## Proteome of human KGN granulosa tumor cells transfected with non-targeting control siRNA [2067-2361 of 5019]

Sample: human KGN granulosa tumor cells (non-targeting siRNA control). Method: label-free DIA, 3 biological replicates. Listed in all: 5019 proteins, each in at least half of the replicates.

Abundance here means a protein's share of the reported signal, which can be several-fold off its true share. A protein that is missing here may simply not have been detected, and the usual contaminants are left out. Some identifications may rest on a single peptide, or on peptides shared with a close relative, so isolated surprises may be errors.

IRF9 [Q00978]: 45 ppm; SCAMP1 [O15126]: 45 ppm; RPP30 [P78346]: 45 ppm; WASF2 [Q9Y6W5]: 45 ppm; NAA10 [P41227]: 45 ppm; TXNDC9 [O14530]: 45 ppm; NUDT1 [P36639]: 45 ppm; F3 [P13726]: 45 ppm; AQR [O60306]: 45 ppm; CCDC6 [Q16204]: 45 ppm; EIPR1 [Q53HC9]: 45 ppm; CIAO1 [O76071]: 45 ppm; NFU1 [Q9UMS0]: 44 ppm; EDC4 [Q6P2E9]: 44 ppm; MRPL49 [Q13405]: 44 ppm; SRRT [Q9BXP5]: 44 ppm; ELOVL1 [Q9BW60]: 44 ppm; AASDHPPT [Q9NRN7]: 44 ppm; SELENOH [Q8IZQ5]: 44 ppm; MGLL [Q99685]: 44 ppm; TOM1 [O60784]: 44 ppm; RIMOC1 [A6NDU8]: 44 ppm; RIDA [P52758]: 44 ppm; ADI1 [Q9BV57]: 43 ppm; ATP6V1H [Q9UI12]: 43 ppm; PSMG1 [O95456]: 43 ppm; MRPS27 [Q92552]: 43 ppm; NUP214 [P35658]: 43 ppm.
SLC38A2 [Q96QD8]: 43 ppm; SCAF4 [O95104]: 43 ppm; SMARCE1 [Q969G3]: 43 ppm; SLC12A4 [Q9UP95]: 43 ppm; PARP14 [Q460N5]: 43 ppm; ZC3H15 [Q8WU90]: 43 ppm; BCCIP [Q9P287]: 43 ppm; GOLIM4 [O00461]: 43 ppm; USP10 [Q14694]: 43 ppm; PPIL3 [Q9H2H8]: 43 ppm; CLNS1A [P54105]: 43 ppm; GALNT2 [Q10471]: 43 ppm; MACROH2A2 [Q9P0M6]: 43 ppm; CTSC [P53634]: 43 ppm; MYDGF [Q969H8]: 43 ppm; COASY [Q13057]: 43 ppm; GBF1 [Q92538]: 43 ppm; DNAJC3 [Q13217]: 43 ppm; SCAMP2 [O15127]: 43 ppm; RANBP2 [P49792]: 42 ppm; PIP4K2A [P48426]: 42 ppm; RETSAT [Q6NUM9]: 42 ppm; CRLF3 [Q8IUI8]: 42 ppm; AFAP1 [Q8N556]: 42 ppm; NOP58 [Q9Y2X3]: 42 ppm; NSUN2 [Q08J23]: 42 ppm; CUL3 [Q13618]: 42 ppm; DAP3 [P51398]: 42 ppm.
NTPCR [Q9BSD7]: 42 ppm; PVR [P15151]: 42 ppm; RUFY1 [Q96T51]: 42 ppm; MAPRE2 [Q15555]: 42 ppm; MOSPD2 [Q8NHP6]: 42 ppm; WNK1 [Q9H4A3]: 42 ppm; ATAD1 [Q8NBU5]: 42 ppm; GALNT7 [Q86SF2]: 42 ppm; ADAM10 [O14672]: 42 ppm; NDUFS6 [O75380]: 42 ppm; NDUFAF4 [Q9P032]: 42 ppm; MT-ATP8 [P03928]: 42 ppm; NAA50 [Q9GZZ1]: 42 ppm; DENND2B [P78524]: 42 ppm; GGCT [O75223]: 42 ppm; MTCH1 [Q9NZJ7]: 42 ppm; NHERF2 [Q15599]: 42 ppm; EXOC6B [Q9Y2D4]: 42 ppm; GPC1 [P35052]: 42 ppm; PDE12 [Q6L8Q7]: 42 ppm; ZW10 [O43264]: 42 ppm; FAR1 [Q8WVX9]: 42 ppm; MRPS14 [O60783]: 42 ppm; CD58 [P19256]: 42 ppm; GFM1 [Q96RP9]: 42 ppm; CHP1 [Q99653]: 42 ppm; MYO1E [Q12965]: 42 ppm; CREG1 [O75629]: 42 ppm.
TKFC [Q3LXA3]: 42 ppm; PPID [Q08752]: 42 ppm; PTPN11 [Q06124]: 42 ppm; UBE2R2 [Q712K3]: 42 ppm; CSNK2A2 [P19784]: 42 ppm; PTRH2 [Q9Y3E5]: 41 ppm; FNTA [P49354]: 41 ppm; CDIPT [O14735]: 41 ppm; CTBP2 [P56545]: 41 ppm; FHOD1 [Q9Y613]: 41 ppm; ILVBL [A1L0T0]: 41 ppm; PURB [Q96QR8]: 41 ppm; SLC2A1 [P11166]: 41 ppm; IGF2BP2 [Q9Y6M1]: 41 ppm; TM4SF1 [P30408]: 41 ppm; IDH3B [O43837]: 41 ppm; SPAG9 [O60271]: 41 ppm; CLIC3 [O95833]: 41 ppm; TCOF1 [Q13428]: 41 ppm; DPY19L1 [Q2PZI1]: 41 ppm; DCTD [P32321]: 41 ppm; SKIC2 [Q15477]: 41 ppm; PPP5C [P53041]: 41 ppm; DNAJC9 [Q8WXX5]: 40 ppm; ABHD10 [Q9NUJ1]: 40 ppm; PPP2R5E [Q16537]: 40 ppm; TIGAR [Q9NQ88]: 40 ppm; EMC7 [Q9NPA0]: 40 ppm.
LSM6 [P62312]: 40 ppm; MPRIP [Q6WCQ1]: 40 ppm; SGSH [P51688]: 40 ppm; ITM2B [Q9Y287]: 40 ppm; FDXR [P22570]: 40 ppm; CHLSN [Q9BRJ6]: 40 ppm; NEU1 [Q99519]: 40 ppm; BDH2 [Q9BUT1]: 40 ppm; PTPN12 [Q05209]: 40 ppm; NDUFB10 [O96000]: 40 ppm; LPCAT2 [Q7L5N7]: 40 ppm; UBE3A [Q05086]: 40 ppm; STAMBP [O95630]: 40 ppm; SKIC8 [Q9GZS3]: 40 ppm; PEX11B [O96011]: 40 ppm; HERC4 [Q5GLZ8]: 40 ppm; APPL1 [Q9UKG1]: 40 ppm; BCAS2 [O75934]: 40 ppm; GOPC [Q9HD26]: 40 ppm; DNAJC11 [Q9NVH1]: 40 ppm; EML4 [Q9HC35]: 39 ppm; NUDT4B [A0A024RBG1]: 39 ppm; BABAM2 [Q9NXR7]: 39 ppm; MRPS23 [Q9Y3D9]: 39 ppm; EXOC8 [Q8IYI6]: 39 ppm; CSTF2T [Q9H0L4]: 39 ppm; MAP2K3 [P46734]: 39 ppm; WDR77 [Q9BQA1]: 39 ppm.
NDUFB8 [O95169]: 39 ppm; ANKRD13A [Q8IZ07]: 39 ppm; MYH11 [P35749]: 39 ppm; ARIH1 [Q9Y4X5]: 39 ppm; VPS18 [Q9P253]: 39 ppm; CBFB [Q13951]: 39 ppm; ASL [P04424]: 39 ppm; SACM1L [Q9NTJ5]: 39 ppm; LSM1 [O15116]: 39 ppm; ARHGAP18 [Q8N392]: 39 ppm; PPL [O60437]: 39 ppm; DDAH2 [O95865]: 39 ppm; PABPN1 [Q86U42]: 39 ppm; NRBP1 [Q9UHY1]: 39 ppm; ARFGAP2 [Q8N6H7]: 39 ppm; TNPO3 [Q9Y5L0]: 39 ppm; WDR44 [Q5JSH3]: 39 ppm; TRIR [Q9BQ61]: 38 ppm; ARMCX2 [Q7L311]: 38 ppm; CNPY4 [Q8N129]: 38 ppm; TM9SF1 [O15321]: 38 ppm; CRELD1 [Q96HD1]: 38 ppm; ERAP1 [Q9NZ08]: 38 ppm; LMBRD1 [Q9NUN5]: 38 ppm; THUMPD1 [Q9NXG2]: 38 ppm; PCBD1 [P61457]: 38 ppm; ANK3 [Q12955]: 38 ppm; FADS3 [Q9Y5Q0]: 38 ppm.
TEX264 [Q9Y6I9]: 38 ppm; YTHDF3 [Q7Z739]: 38 ppm; CCAR1 [Q8IX12]: 38 ppm; PPIH [O43447]: 38 ppm; CAPN5 [O15484]: 38 ppm; PRPF3 [O43395]: 38 ppm; MYBBP1A [Q9BQG0]: 38 ppm; DOCK7 [Q96N67]: 38 ppm; BTN3A2 [P78410]: 38 ppm; LXN [Q9BS40]: 38 ppm; STRN [O43815]: 38 ppm; DSP [P15924]: 38 ppm; TRIM21 [P19474]: 38 ppm; TMBIM1 [Q969X1]: 38 ppm; NECTIN2 [Q92692]: 38 ppm; SPATS2L [Q9NUQ6]: 38 ppm; MAPK14 [Q16539]: 38 ppm; OSBP [P22059]: 38 ppm; HDAC2 [Q92769]: 38 ppm; FTSJ3 [Q8IY81]: 38 ppm; TCIRG1 [Q13488]: 38 ppm; UBAC1 [Q9BSL1]: 37 ppm; UMPS [P11172]: 37 ppm; TMEM256 [Q8N2U0]: 37 ppm; RTF1 [Q92541]: 37 ppm; SMPD1 [P17405]: 37 ppm; SGPL1 [O95470]: 37 ppm; TBCD [Q9BTW9]: 37 ppm.
SHC1 [P29353]: 37 ppm; SDHC [Q99643]: 37 ppm; MEST [Q5EB52]: 37 ppm; RRAGA [Q7L523]: 37 ppm; RRP12 [Q5JTH9]: 37 ppm; TPBG [Q13641]: 37 ppm; INPP1 [P49441]: 37 ppm; SIGMAR1 [Q99720]: 37 ppm; SLC44A2 [Q8IWA5]: 37 ppm; NUBP2 [Q9Y5Y2]: 37 ppm; SLC25A11 [Q02978]: 37 ppm; NUDT9 [Q9BW91]: 37 ppm; PRPF4 [O43172]: 37 ppm; RMDN1 [Q96DB5]: 37 ppm; PIGT [Q969N2]: 37 ppm; EMC1 [Q8N766]: 37 ppm; MFGE8 [Q08431]: 37 ppm; LANCL2 [Q9NS86]: 37 ppm; PNPT1 [Q8TCS8]: 37 ppm; MICAL1 [Q8TDZ2]: 37 ppm; GLRX5 [Q86SX6]: 37 ppm; LAMTOR2 [Q9Y2Q5]: 37 ppm; FAM50A [Q14320]: 37 ppm; FUCA1 [P04066]: 36 ppm; PRNP [P04156]: 36 ppm; WASHC2A [Q641Q2]: 36 ppm; DHX30 [Q7L2E3]: 36 ppm; FILIP1L [Q4L180]: 36 ppm.
COMMD10 [Q9Y6G5]: 36 ppm; CIAO2B [Q9Y3D0]: 36 ppm; NCDN [Q9UBB6]: 36 ppm; PRPF31 [Q8WWY3]: 36 ppm; MRPL14 [Q6P1L8]: 36 ppm; COL6A2 [P12110]: 36 ppm; TMEM245 [Q9H330]: 36 ppm; SH3GLB2 [Q9NR46]: 36 ppm; ANPEP [P15144]: 36 ppm; RIC8A [Q9NPQ8]: 36 ppm; ZNF428 [Q96B54]: 36 ppm; EPN1 [Q9Y6I3]: 36 ppm; UBE2A [P49459]: 36 ppm; TIMM8A [O60220]: 36 ppm; SAMD9 [Q5K651]: 36 ppm; TGOLN2 [O43493]: 36 ppm; NOTCH2 [Q04721]: 36 ppm; SAMD9L [Q8IVG5]: 36 ppm; FMR1 [Q06787]: 36 ppm; PRP4K [Q13523]: 36 ppm; ASAP1 [Q9ULH1]: 36 ppm; BACC1 [Q8IXM2]: 36 ppm; ACIN1 [Q9UKV3]: 36 ppm; LNPEP [Q9UIQ6]: 36 ppm; EHBP1 [Q8NDI1]: 36 ppm; NUDCD3 [Q8IVD9]: 36 ppm; HIBCH [Q6NVY1]: 36 ppm; LYSMD2 [Q8IV50]: 36 ppm.
CSK [P41240]: 36 ppm; FAM114A2 [Q9NRY5]: 36 ppm; PLSCR3 [Q9NRY6]: 36 ppm; STAM2 [O75886]: 36 ppm; MCCC2 [Q9HCC0]: 36 ppm; CSTF2 [P33240]: 36 ppm; CLPP [Q16740]: 35 ppm; ARAF [P10398]: 35 ppm; MTMR9 [Q96QG7]: 35 ppm; DNAAF5 [Q86Y56]: 35 ppm; UQCC2 [Q9BRT2]: 35 ppm; DDX46 [Q7L014]: 35 ppm; SNX4 [O95219]: 35 ppm; DCAF7 [P61962]: 35 ppm; GOLGA5 [Q8TBA6]: 35 ppm; GAPDHS [O14556]: 35 ppm; NUMB [P49757]: 35 ppm; RBM25 [P49756]: 35 ppm; RPE [Q96AT9]: 35 ppm; COPS8 [Q99627]: 35 ppm; DPP4 [P27487]: 35 ppm; CCDC50 [Q8IVM0]: 35 ppm; TOR1AIP2 [Q8NFQ8]: 35 ppm; NUP155 [O75694]: 35 ppm; GLT8D1 [Q68CQ7]: 35 ppm; MAPK3 [P27361]: 35 ppm; PMPCA [Q10713]: 35 ppm; ITPR3 [Q14573]: 35 ppm.
KDM2A [Q9Y2K7]: 35 ppm; KLC2 [Q9H0B6]: 35 ppm; TREX1 [Q9NSU2]: 35 ppm; SMARCA5 [O60264]: 35 ppm; ABCD1 [P33897]: 34 ppm; EXOC3 [O60645]: 34 ppm; APOOL [Q6UXV4]: 34 ppm; ATG7 [O95352]: 34 ppm; SLC35A4 [L0R6Q1]: 34 ppm; KIFBP [Q96EK5]: 34 ppm; PTPN1 [P18031]: 34 ppm; MRPS7 [Q9Y2R9]: 34 ppm; NDUFS8 [O00217]: 34 ppm; SNRPD1 [P62314]: 34 ppm; ARL2 [P36404]: 34 ppm.